## Dengue virus infection and the proteins co-purifying with HA-tagged atlastin-2 in human A549 cells

Atlastin-2 is an ER-shaping GTPase that the study links to formation of dengue virus replication organelles. A549 cells stably expressing HA-tagged ATL2 were either mock-infected or infected with dengue virus serotype 2 for 48 hours, and the proteins recovered by anti-HA pull-down were compared between the two conditions.

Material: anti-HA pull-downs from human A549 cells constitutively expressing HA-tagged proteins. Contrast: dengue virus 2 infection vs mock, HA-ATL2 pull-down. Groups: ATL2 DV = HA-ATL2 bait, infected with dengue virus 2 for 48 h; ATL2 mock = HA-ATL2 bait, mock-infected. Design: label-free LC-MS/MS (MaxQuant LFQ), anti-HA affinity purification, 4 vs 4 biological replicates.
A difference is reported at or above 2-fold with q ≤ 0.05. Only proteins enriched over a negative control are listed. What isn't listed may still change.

Of 717 proteins compared, 2 were higher and 7 lower in “ATL2 DV” than in “ATL2 mock”.

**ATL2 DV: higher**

| Symbol | Fold | Consistent replicates |
| --- | --- | --- |
| SQSTM1 | 5.4× | 4/4 |
| LRRC59 | 2.3× | 4/4 |

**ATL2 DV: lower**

| Gene or accession | Fold | Consistent replicates |
| --- | --- | --- |
| LGALS3BP | 8.5× | 4/4 |
| MRPL20 | 4× | 4/4 |
| MRPL44 | 2.6× | 3/3 |
| DAP3 | 2.6× | 4/4 |
| B4DLN1 | 2.6× | 4/4 |
| MRPL4 | 2.6× | 4/4 |
| RPL23 | 2× | 4/4 |

Sequestosome-1 (p62), an autophagy cargo receptor, is recovered more after infection, whereas several mitochondrial ribosomal proteins and galectin-3-binding protein are recovered less. Similar shifts appear in pull-downs from infected cells carrying other baits or the HA tag alone, so these differences may reflect changes in the infected cell lysate or in background binding rather than altered binding to ATL2.